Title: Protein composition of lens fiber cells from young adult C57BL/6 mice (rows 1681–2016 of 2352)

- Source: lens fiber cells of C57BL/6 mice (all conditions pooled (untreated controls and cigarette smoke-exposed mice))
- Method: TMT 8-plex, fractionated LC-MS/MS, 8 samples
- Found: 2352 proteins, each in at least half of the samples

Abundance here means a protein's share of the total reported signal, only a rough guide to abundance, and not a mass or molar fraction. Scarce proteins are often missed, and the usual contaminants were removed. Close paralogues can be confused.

gene	description	share (ppm)
Myoc	Myocilin	41
Eef1akmt1	EEF1A lysine methyltransferase 1	41
Erlin2	Erlin-2	41
Dip2c	Disco-interacting protein 2 homolog C	41
Htt	Huntingtin	41
Ado	2-aminoethanethiol dioxygenase	41
Gatd1	Glutamine amidotransferase-like class 1 domain-containing protein 1	41
Vps33b	Vacuolar protein sorting-associated protein 33B	41
Kpna1	Importin subunit alpha-5	41
Ubqln1	Ubiquilin-1	41
Egln1	Egl nine homolog 1	41
Surf1	SURF1-like protein	41
Sin3b	Paired amphipathic helix protein Sin3b	40
Srsf7	Serine/arginine-rich splicing factor 7	40
Stambp	STAM-binding protein	40
Vamp2	Vesicle-associated membrane protein 2	40
Aida	Axin interactor, dorsalization-associated protein	40
Tnfaip8	Tumor necrosis factor alpha-induced protein 8	40
Hck	Tyrosine-protein kinase HCK	40
Fryl	FRY-like transcription coactivator	40
Ndufb4	NADH dehydrogenase [ubiquinone] 1 beta subcomplex subunit 4	40
Septin11	Septin-11	40
Kdm1a	Lysine-specific histone demethylase 1A	40
Dmtn	Dematin	40
Tollip	Toll-interacting protein	39
Bola2	BolA-like protein 2	39
Cyc1	Cytochrome c1, heme protein, mitochondrial	39
Cisd1	CDGSH iron-sulfur domain-containing protein 1	39
Fmnl2	Formin-like protein 2	39
Lrrc14	Leucine-rich repeat-containing protein 14	39
Nans	N-acetylneuraminate-9-phosphate synthase	39
Cirbp	Cold-inducible RNA-binding protein	39
Nras	GTPase NRas	39
Tsen34	tRNA-splicing endonuclease subunit Sen34	39
Bccip	BRCA2 and CDKN1A-interacting protein	39
Zng1	Zinc-regulated GTPase metalloprotein activator 1	39
Mvk	Mevalonate kinase	39
Fhit	Bis(5'-adenosyl)-triphosphatase	39
Samhd1	Deoxynucleoside triphosphate triphosphohydrolase SAMHD1	39
Hnrnpdl	Heterogeneous nuclear ribonucleoprotein D-like	38
Rab32	Ras-related protein Rab-32	38
Smc1a	Structural maintenance of chromosomes protein 1A	38
Tpr	Nuclear pore complex-associated intranuclear coiled-coil protein TPR	38
Magohb	Protein mago nashi homolog 2	38
Gsk3b	Glycogen synthase kinase-3 beta	38
Kifc3	Kinesin-like protein	38
Timm17b	Mitochondrial import inner membrane translocase subunit Tim17-B	38
Srpk2	SRSF protein kinase 2	38
Gm21992	Predicted gene 21992	38
Uox	Uricase	38
Anp32b	Acidic leucine-rich nuclear phosphoprotein 32 family member B	38
Stam	Signal transducing adapter molecule 1	38
Trim47	E3 ubiquitin-protein ligase TRIM47	38
Mettl23	Histone-arginine methyltransferase METTL23	38
Klc4	Kinesin light chain 4	37
Gtpbp1	GTP-binding protein 1	37
Chmp1a	Charged multivesicular body protein 1a	37
Ndufa5	NADH dehydrogenase [ubiquinone] 1 alpha subcomplex subunit 5	37
Fez2	Fasciculation and elongation protein zeta-2	37
Usp19	Ubiquitin carboxyl-terminal hydrolase 19	37
Rock1	Rho-associated protein kinase 1	37
Spcs2	Signal peptidase complex subunit 2	37
Ralb	Ras-related protein Ral-B	37
Atp1b1	Sodium/potassium-transporting ATPase subunit beta-1	37
Atg4b	Cysteine protease	37
Sntb2	Beta-2-syntrophin	36
Pgrmc1	Membrane-associated progesterone receptor component 1	36
Mapk8ip3	C-Jun-amino-terminal kinase-interacting protein 3	36
Usp40	Ubiquitin carboxyl-terminal hydrolase 40	36
Lrrc40	Leucine-rich repeat-containing protein 40	36
Inpp1	Inositol polyphosphate 1-phosphatase	36
Ndufa10	NADH dehydrogenase [ubiquinone] 1 alpha subcomplex subunit 10, mitochondrial	36
Eef1akmt2	EEF1A lysine methyltransferase 2	36
Tradd	Tumor necrosis factor receptor type 1-associated DEATH domain protein	36
Cdc34	Ubiquitin-conjugating enzyme E2 R1	36
Xylb	Xylulose kinase	36
Gmds	GDP-mannose 4,6 dehydratase	36
Il18	Interleukin-18	35
Ctnnd2	Catenin delta-2	35
Ankrd44	Serine/threonine-protein phosphatase 6 regulatory ankyrin repeat subunit B	35
Dtna	Dystrobrevin	35
Rab28	Ras-related protein Rab-28	35
Clasp2	CLIP-associating protein 2	35
Nhs	NHS actin-remodeling regulator	35
Gspt2	Eukaryotic peptide chain release factor GTP-binding subunit ERF3B	35
Naprt	Nicotinate phosphoribosyltransferase	35
Pdpk1	3-phosphoinositide-dependent protein kinase 1	35
Ap4s1	AP-4 complex subunit sigma-1	35
Plgrkt	Plasminogen receptor (KT)	35
Hnrnpa1	Heterogeneous nuclear ribonucleoprotein A1	35
Dlg3	Disks large homolog 3	35
Prkcsh	Glucosidase 2 subunit beta	35
Trappc5	Trafficking protein particle complex subunit 5	35
Rpa2	Replication protein A 32 kDa subunit	35
Gatd3	Glutamine amidotransferase-like class 1 domain-containing protein 3, mitochondrial	35
Strn	Striatin	35
B3gnt5	Lactosylceramide 1,3-N-acetyl-beta-D-glucosaminyltransferase	35
Fubp1	Far upstream element-binding protein 1	35
Fibp	Acidic fibroblast growth factor intracellular-binding protein	35
Otub2	Ubiquitin thioesterase OTUB2	35
Mat2b	Methionine adenosyltransferase 2 subunit beta	34
Pla2g7	Platelet-activating factor acetylhydrolase	34
Gpm6b	Neuronal membrane glycoprotein M6-b	34
Bckdhb	2-oxoisovalerate dehydrogenase subunit beta, mitochondrial	34
Calu	Calumenin	34
Osbpl11	Oxysterol-binding protein-related protein 11	34
Rpl29	Large ribosomal subunit protein eL29	34
Nampt	Nicotinamide phosphoribosyltransferase	34
Nqo2	Ribosyldihydronicotinamide dehydrogenase [quinone]	34
Nudt7	Peroxisomal coenzyme A diphosphatase NUDT7	34
Dpm1	Dolichol-phosphate mannosyltransferase subunit 1	34
Ppp6c	Serine/threonine-protein phosphatase 6 catalytic subunit	34
Sat2	Thialysine N-epsilon-acetyltransferase	34
Fam210a	Protein FAM210A	34
Trim26	Tripartite motif-containing protein 26	34
Wdr48	WD repeat-containing protein 48	33
Eif4e3	Eukaryotic translation initiation factor 4E type 3	33
Selenoo	Protein adenylyltransferase SelO, mitochondrial	33
Ubxn7	UBX domain-containing protein 7	33
Mvd	Diphosphomevalonate decarboxylase	33
Hacl1	2-hydroxyacyl-CoA lyase 1	33
Vps41	Vacuolar protein sorting-associated protein 41 homolog	33
Rab3b	Ras-related protein Rab-3B	33
Dnajb11	DnaJ homolog subfamily B member 11	33
Ktn1	Kinectin	33
Crot	Peroxisomal carnitine O-octanoyltransferase	32
Prmt3	Protein arginine N-methyltransferase 3	32
Mtarc2	Mitochondrial amidoxime reducing component 2	32
Exoc8	Exocyst complex component 8	32
Slc25a53	Solute carrier family 25, member 53	32
Maip1	m-AAA protease-interacting protein 1, mitochondrial	32
Grwd1	Glutamate-rich WD repeat-containing protein 1	32
Dock7	Dedicator of cytokinesis protein 7	32
Zyx	Zyxin	31
Sppl2a	Signal peptide peptidase-like 2A	31
Por	NADPH--cytochrome P450 reductase	31
Lmnb2	Lamin-B2	31
Arf2	ADP-ribosylation factor 2	31
Ccdc22	Coiled-coil domain-containing protein 22	31
Lipt2	Octanoyl-[acyl-carrier-protein]:protein N-octanoyltransferase LIPT2, mitochondrial	31
Scrib	Protein scribble homolog	31
Enah	Protein enabled homolog	31
Lacc1	Purine nucleoside phosphorylase LACC1	31
Mgmt	Methylated-DNA--protein-cysteine methyltransferase	31
Caprin1	Caprin-1	31
Mob4	MOB-like protein phocein	31
Cfap300	Cilia- and flagella-associated protein 300	31
Gng12	Guanine nucleotide-binding protein subunit gamma	31
Shtn1	Shootin-1	31
Cfap36	Cilia- and flagella-associated protein 36	31
Rab3gap1	Rab3 GTPase-activating protein catalytic subunit	30
Pgghg	Protein-glucosylgalactosylhydroxylysine glucosidase	30
Ube3a	Ubiquitin-protein ligase E3A	30
Hsd17b12	Very-long-chain 3-oxoacyl-CoA reductase	30
Vav2	Guanine nucleotide exchange factor VAV2	30
Gm11214	Predicted gene 11214	30
Atg7	Ubiquitin-like modifier-activating enzyme ATG7	30
Camk2a	Calcium/calmodulin-dependent protein kinase type II subunit alpha	30
Prxl2a	Peroxiredoxin-like 2A	30
Pafah1b2	Platelet-activating factor acetylhydrolase IB subunit beta	30
Gcat	2-amino-3-ketobutyrate coenzyme A ligase, mitochondrial	30
Pcbd2	Pterin-4-alpha-carbinolamine dehydratase 2	30
Nicn1	Nicolin-1	30
Rnf114	E3 ubiquitin-protein ligase RNF114	30
Eps15l1	Epidermal growth factor receptor substrate 15-like 1	30
Atp5mg	ATP synthase F(0) complex subunit g, mitochondrial	30
Capn7	Calpain-7	30
Sqstm1	Sequestosome-1	30
Castor1	Cytosolic arginine sensor for mTORC1 subunit 1	30
Gprc5b	G-protein coupled receptor family C group 5 member B	30
Csnk2a2	Casein kinase II subunit alpha'	30
Ccdc124	Coiled-coil domain-containing protein 124	29
Commd6	COMM domain-containing protein 6	29
Pgpep1	Pyroglutamyl-peptidase 1	29
Mkrn2	E3 ubiquitin-protein ligase makorin-2	29
Arhgap31	Rho GTPase-activating protein 31	29
Scp2	Sterol carrier protein 2	29
Kif2a	Kinesin-like protein KIF2A	29
Vamp7	Vesicle-associated membrane protein 7	29
Dmd	Dystrophin	29
Prkar1b	cAMP-dependent protein kinase type I-beta regulatory subunit	29
Col4a1	Collagen alpha-1(IV) chain	29
Gfap	Glial fibrillary acidic protein	29
Ago2	Protein argonaute-2	29
Erp44	Endoplasmic reticulum resident protein 44	29
Nf1	Neurofibromin	29
Ppp1r14b	Protein phosphatase 1 regulatory subunit 14B	28
Strip1	Striatin-interacting protein 1	28
Ntmt1	N-terminal Xaa-Pro-Lys N-methyltransferase 1	28
Ints3	Integrator complex subunit 3	28
Abhd14b	Putative protein-lysine deacylase ABHD14B	28
Nup155	Nuclear pore complex protein Nup155	28
Hmgcl	Hydroxymethylglutaryl-CoA lyase, mitochondrial	28
Pycard	Apoptosis-associated speck-like protein containing a CARD	28
Prrc1	Protein PRRC1	28
Hadha	Trifunctional enzyme subunit alpha, mitochondrial	28
Prickle1	Prickle-like protein 1	28
Vps18	Vacuolar protein sorting-associated protein 18 homolog	28
Dnaja4	DnaJ homolog subfamily A member 4	28
Traf3	TNF receptor-associated factor	28
Irs1	Insulin receptor substrate 1	28
Upf2	Regulator of nonsense transcripts 2	28
Pdxk	Pyridoxal kinase	28
Trappc2l	Trafficking protein particle complex subunit 2-like protein	28
Aamp	Angio-associated migratory protein	28
Abr	Active breakpoint cluster region-related protein	28
Gpsm1	G-protein-signaling modulator 1	28
Lamp2	Lysosome-associated membrane glycoprotein 2	28
Ccdc6	Coiled-coil domain-containing protein 6	28
Dpp8	Dipeptidyl peptidase 8	28
H2ac20	Histone H2A type 2-C	27
Mcmbp	Mini-chromosome maintenance complex-binding protein	27
Trappc11	Trafficking protein particle complex subunit 11	27
Fbxo3	F-box only protein 3	27
Mcts2	Malignant T-cell-amplified sequence 2	27
P4ha1	Prolyl 4-hydroxylase subunit alpha-1	27
Ccny	Cyclin-Y	27
Eipr1	EARP and GARP complex-interacting protein 1	27
Trim25	E3 ubiquitin/ISG15 ligase TRIM25	27
Armc6	Armadillo repeat-containing protein 6	27
Snapin	SNARE-associated protein Snapin	27
Snrnp70	U1 small nuclear ribonucleoprotein 70 kDa	27
Ostf1	Osteoclast-stimulating factor 1	27
Hnrnpll	Heterogeneous nuclear ribonucleoprotein L-like	27
Fam234a	Protein FAM234A	26
Ppcdc	Phosphopantothenoylcysteine decarboxylase	26
Relch	RAB11-binding protein RELCH	26
Wdr12	Ribosome biogenesis protein WDR12	26
Efnb2	Ephrin-B2	26
Fntb	Protein farnesyltransferase subunit beta	26
Nt5dc2	5'-nucleotidase domain-containing 2	26
Braf	Serine/threonine-protein kinase B-raf	26
Mecr	Enoyl-[acyl-carrier-protein] reductase, mitochondrial	26
Pir	Pirin	26
Dnajc2	DnaJ homolog subfamily C member 2	26
Q5EBG8	Uncharacterized protein C1orf50 homolog	26
109		26
Ppp1r1a	Protein phosphatase 1 regulatory subunit 1A	26
Dag1	Dystroglycan 1	26
Ncdn	Neurochondrin	26
Fam151b	Protein FAM151B	26
Tcp11	T-complex protein 11	26
Dynlt1	Dynein light chain Tctex-type 1	26
Cnot1	CCR4-NOT transcription complex subunit 1	26
B9d2	B9 domain-containing protein 2	25
Ddx17	Probable ATP-dependent RNA helicase DDX17	25
Arl5a	ADP-ribosylation factor-like protein 5A	25
Ndufaf3	NADH dehydrogenase [ubiquinone] 1 alpha subcomplex assembly factor 3	25
Trappc9	Trafficking protein particle complex subunit 9	25
Epm2a	Laforin	25
Osbp2	Oxysterol-binding protein 2	25
Sucla2	Succinate--CoA ligase [ADP-forming] subunit beta, mitochondrial	25
Hs1bp3	HCLS1-binding protein 3	25
Numa1	Nuclear mitotic apparatus protein 1	25
Asns	Asparagine synthetase [glutamine-hydrolyzing]	24
Pde12	2',5'-phosphodiesterase 12	24
Rab4b	Ras-related protein Rab-4B	24
Birc6	Dual E2 ubiquitin-conjugating enzyme/E3 ubiquitin-protein ligase BIRC6	24
Dusp28	Dual specificity phosphatase 28	24
Pdf	Peptide deformylase, mitochondrial	24
Myo1e	Unconventional myosin-Ie	24
Ocrl	Inositol polyphosphate 5-phosphatase OCRL	24
Gnai3	Guanine nucleotide-binding protein G(i) subunit alpha-3	24
Eftud2	116 kDa U5 small nuclear ribonucleoprotein component	24
Rpl22l1	Ribosomal protein eL22-like 1	24
Coro7	Coronin-7	24
Pnpla2	Patatin-like phospholipase domain-containing protein 2	24
Idh3g	Isocitrate dehydrogenase [NAD] subunit gamma 1, mitochondrial	24
Ndufs2	NADH dehydrogenase [ubiquinone] iron-sulfur protein 2, mitochondrial	24
Wdr6	tRNA (34-2'-O)-methyltransferase regulator WDR6	23
Sephs2	Selenide, water dikinase 2	23
Gne	Bifunctional UDP-N-acetylglucosamine 2-epimerase/N-acetylmannosamine kinase	23
Smad4	Mothers against decapentaplegic homolog 4	23
Mob2	MOB kinase activator 2	23
Ctdp1	RNA polymerase II subunit A C-terminal domain phosphatase	23
Tubg1	Tubulin gamma-1 chain	23
Rhog	Rho-related GTP-binding protein RhoG	23
Sparc	SPARC	23
Higd1a	HIG1 domain family member 1A, mitochondrial	23
Nt5c3b	7-methylguanosine phosphate-specific 5'-nucleotidase	23
Prelid3b	PRELI domain containing protein 3B	23
Xpo4	Exportin-4	22
Dnajc5	DnaJ homolog subfamily C member 5	22
Pabpc4	Polyadenylate-binding protein	22
Phka1	Phosphorylase b kinase regulatory subunit	22
Nt5c2	Cytosolic purine 5'-nucleotidase	22
Rab3gap2	Rab3 GTPase-activating protein non-catalytic subunit	22
Sgta	Small glutamine-rich tetratricopeptide repeat-containing protein alpha	22
Ldhb	L-lactate dehydrogenase B chain	22
Acaca	Acetyl-CoA carboxylase 1	22
Trappc8	Trafficking protein particle complex 8	22
Vamp3	Vesicle-associated membrane protein 3	22
Washc1	WASH complex subunit 1	22
Lrmda	Leucine-rich melanocyte differentiation-associated protein	22
Elp4	Elongator complex protein 4	22
Tigar	Fructose-2,6-bisphosphatase TIGAR	22
Stk26	Serine/threonine-protein kinase 26	22
Cdk5rap3	CDK5 regulatory subunit-associated protein 3	22
Yap1	Transcriptional coactivator YAP1	22
Nudt22	Uridine diphosphate glucose pyrophosphatase NUDT22	22
Stxbp3	Syntaxin-binding protein 3	22
Ptp4a1	Protein tyrosine phosphatase type IVA 1	22
Decr1	2,4-dienoyl-CoA reductase [(3E)-enoyl-CoA-producing], mitochondrial	22
Hat1	Histone acetyltransferase type B catalytic subunit	22
Srgap2	SLIT-ROBO Rho GTPase-activating protein 2	22
Pdha1	Pyruvate dehydrogenase E1 component subunit alpha, somatic form, mitochondrial	21
Sag	S-arrestin	21
Exoc2	Exocyst complex component 2	21
Gck	Hexokinase-4	21
Armh3	Armadillo-like helical domain-containing protein 3	21
Nipsnap3b	Protein NipSnap homolog 3B	21
Wdr45b	WD repeat domain phosphoinositide-interacting protein 3	21
Ksr1	Kinase suppressor of Ras 1	21
Carm1	Histone-arginine methyltransferase CARM1	21
H13	Histocompatibility 13	21
Dennd6a	Protein DENND6A	21
Ogfr	Opioid growth factor receptor	21
Cutc	Copper homeostasis protein cutC homolog	21
Xirp2	Xin actin-binding repeat-containing protein 2	21
Nt5m	5'(3')-deoxyribonucleotidase, mitochondrial	21
Cnbp	Cellular nucleic acid-binding protein	21
Dlg1	Disks large homolog 1	21
Thada	tRNA (32-2'-O)-methyltransferase regulator THADA	21
Riok3	Serine/threonine-protein kinase RIO3	21
Sdha	Succinate dehydrogenase [ubiquinone] flavoprotein subunit, mitochondrial	20
Itgav	Integrin alpha-V	20
Wdr45	WD repeat domain phosphoinositide-interacting protein 4	20
Zc3h15	Zinc finger CCCH domain-containing protein 15	20
Mark2	Non-specific serine/threonine protein kinase	20
Rpn1	Dolichyl-diphosphooligosaccharide--protein glycosyltransferase subunit 1	20
Wdr37	WD repeat-containing protein 37	20
Tomm34	Mitochondrial import receptor subunit TOM34	20
Ppp2ca	Serine/threonine-protein phosphatase 2A catalytic subunit alpha isoform	20
Timmdc1	Complex I assembly factor TIMMDC1, mitochondrial	20
Ttc27	Tetratricopeptide repeat protein 27	20
Ndufb8	NADH dehydrogenase [ubiquinone] 1 beta subcomplex subunit 8, mitochondrial	20